**Mus musculus Fam13a (Protein FAM13A)**

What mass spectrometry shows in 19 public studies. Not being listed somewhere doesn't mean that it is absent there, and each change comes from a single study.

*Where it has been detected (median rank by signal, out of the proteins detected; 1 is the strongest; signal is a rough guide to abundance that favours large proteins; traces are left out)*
brown adipose tissue  no. 3000 of 6000 (5 studies, 1800 to 5000)
visceral adipose tissue  no. 3700 of 6300 (2 studies, 2300 to 5000)
subcutaneous adipose tissue  no. 3700 of 6200 (2 studies, 2500 to 4800)
ovary  no. 4200 of 7900 (1 study)
adipose tissue  no. 4100 of 6500 (1 study)
gonadal adipose tissue  no. 4100 of 6400 (1 study)
kidney  no. 4600 of 7900 (2 studies, 3400 to 5900)
liver  no. 4300 of 6600 (3 studies, 3100 to 6900)
brain  no. 6900 of 11000 (1 study)

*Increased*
livers of adult female mice after 24 h fasting | hepatocyte Tsc1 knockout vs wild type | 1.5-fold (n=4)
pancreas of mice | cerulein-induced acute pancreatitis vs sham | 2.2-fold (n=6)
subcutaneous white adipose tissue of male C57BL/6J mice | cold (5 °C) vs thermoneutral (30 °C), 3 weeks | 1.6-fold (n=5)

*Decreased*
interscapular brown adipose tissue of mice | high-fat diet vs normal chow diet | 2.3-fold (n=4)
liver of adult male CD2F1 mice | C26 tumour-bearing cachexia vs PBS control, both vehicle-treated | 1.8-fold (n=4)
primary hepatocytes isolated from liver of adult male C57BL/6NTac mice and 2D-cultured vs liver of adult male C57BL/6NTac mice | 24 h 2D culture of primary hepatocytes vs whole liver | 2.8-fold (n=8)

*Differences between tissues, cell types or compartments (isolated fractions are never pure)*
Mus musculus nuclear extract | kidney vs liver, ZT4 | 3.6-fold higher (n=3)

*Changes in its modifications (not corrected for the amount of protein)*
S267 phosphorylation (Q8BGI4): mouse 3T3-L1 adipocytes differentiated in culture | insulin (100 nM, 10 min) vs no insulin, in MPQ-treated cells | 1.8-fold higher (n=4)
S267 phosphorylation (Q8BGI4): mouse 3T3-L1 adipocytes differentiated in culture | chronic insulin vs untreated, both insulin-stimulated | 2-fold lower (n=4)
S267 phosphorylation (Q8BGI4): mouse 3T3-L1 adipocytes differentiated in culture | dexamethasone vs untreated, both insulin-stimulated | 2.1-fold higher (n=4)
S267 phosphorylation (Q8BGI4): mouse 3T3-L1 adipocytes differentiated in culture | TNF vs untreated, both insulin-stimulated | 2.2-fold lower (n=4)
S267 phosphorylation (Q8BGI4): mouse 3T3-L1 adipocytes differentiated in culture | dexamethasone vs untreated, both unstimulated | 2.7-fold higher (n=4)
S282 phosphorylation (Q8BGI4): mouse 3T3-L1 adipocytes differentiated in culture | insulin (100 nM, 10 min) vs no insulin, in control cells | 1.7-fold higher (n=6)
S282 phosphorylation (Q8BGI4): mouse 3T3-L1 adipocytes differentiated in culture | dexamethasone vs untreated, both unstimulated | 1.8-fold higher (n=4)
S287 phosphorylation (Q8BGI4): 3T3-L1 adipocytes differentiated in culture from fibroblasts | insulin stimulation vs no insulin, both untreated | 6.7-fold higher (n=4)
S287 phosphorylation (Q8BGI4): mouse 3T3-L1 adipocytes differentiated in culture | insulin (100 nM, 10 min) vs no insulin, in control cells | 6.4-fold higher (n=6)
S287 phosphorylation (Q8BGI4): mouse 3T3-L1 adipocytes differentiated in culture | insulin (100 nM, 10 min) vs no insulin, in chronic insulin-treated cells | 2.7-fold higher (n=4)
S287 phosphorylation (Q8BGI4): mouse 3T3-L1 adipocytes differentiated in culture | insulin (100 nM, 10 min) vs no insulin, in dexamethasone-treated cells | 7.6-fold higher (n=4)
S287 phosphorylation (Q8BGI4): mouse 3T3-L1 adipocytes differentiated in culture | insulin (100 nM, 10 min) vs no insulin, in TNF-treated cells | 4.2-fold higher (n=4); this study has 7 more such comparisons
S308 phosphorylation (Q8BGI4): mouse 3T3-L1 adipocytes differentiated in culture | dexamethasone vs untreated, both insulin-stimulated | 3-fold higher (n=4)
S322 phosphorylation (Q8BGI4): 3T3-L1 adipocytes differentiated in culture from fibroblasts | insulin stimulation vs no insulin, both untreated | 4.4-fold higher (n=4)
S322 phosphorylation (Q8BGI4): mouse 3T3-L1 adipocytes differentiated in culture | insulin (100 nM, 10 min) vs no insulin, in control cells | 3.8-fold higher (n=6)
S322 phosphorylation (Q8BGI4): mouse 3T3-L1 adipocytes differentiated in culture | insulin (100 nM, 10 min) vs no insulin, in chronic insulin-treated cells | 4.2-fold higher (n=4)
S322 phosphorylation (Q8BGI4): mouse 3T3-L1 adipocytes differentiated in culture | insulin (100 nM, 10 min) vs no insulin, in dexamethasone-treated cells | 3.1-fold higher (n=4)
S322 phosphorylation (Q8BGI4): mouse 3T3-L1 adipocytes differentiated in culture | insulin (100 nM, 10 min) vs no insulin, in TNF-treated cells | 4.1-fold higher (n=4); this study has 6 more such comparisons
S325 phosphorylation (Q8BGI4): mouse 3T3-L1 adipocytes differentiated in culture | insulin (100 nM, 10 min) vs no insulin, in MPQ-treated cells | quantified only in MPQ insulin (n=4)
S325 phosphorylation (Q8BGI4): mouse 3T3-L1 adipocytes differentiated in culture | dexamethasone vs untreated, both insulin-stimulated | 1.9-fold higher (n=4)
S397 phosphorylation (Q8BGI4): mouse 3T3-L1 adipocytes differentiated in culture | insulin (100 nM, 10 min) vs no insulin, in dexamethasone-treated cells | 4.1-fold higher (n=4)
S397 phosphorylation (Q8BGI4): mouse 3T3-L1 adipocytes differentiated in culture | insulin (100 nM, 10 min) vs no insulin, in MPQ-treated cells | 6.3-fold higher (n=4)
S397 phosphorylation (Q8BGI4): mouse 3T3-L1 adipocytes differentiated in culture | dexamethasone vs untreated, both insulin-stimulated | 2.2-fold higher (n=4)
S397 phosphorylation (Q8BGI4): mouse 3T3-L1 adipocytes differentiated in culture | TNF vs untreated, both insulin-stimulated | 3.4-fold lower (n=4)
S526 phosphorylation (Q8BGI4): mouse 3T3-L1 adipocytes differentiated in culture | insulin (100 nM, 10 min) vs no insulin, in control cells | 1.6-fold lower (n=6)
S526 phosphorylation (Q8BGI4): mouse 3T3-L1 adipocytes differentiated in culture | dexamethasone vs untreated, both insulin-stimulated | 2.8-fold higher (n=4)
S526 phosphorylation (Q8BGI4): mouse 3T3-L1 adipocytes differentiated in culture | TNF vs untreated, both insulin-stimulated | 1.6-fold lower (n=4)
S533 phosphorylation (Q8BGI4): mouse 3T3-L1 adipocytes differentiated in culture | dexamethasone vs untreated, both insulin-stimulated | 2-fold higher (n=4)
S558 phosphorylation (Q8BGI4): mouse 3T3-L1 adipocytes differentiated in culture | dexamethasone vs untreated, both insulin-stimulated | 1.8-fold higher (n=4)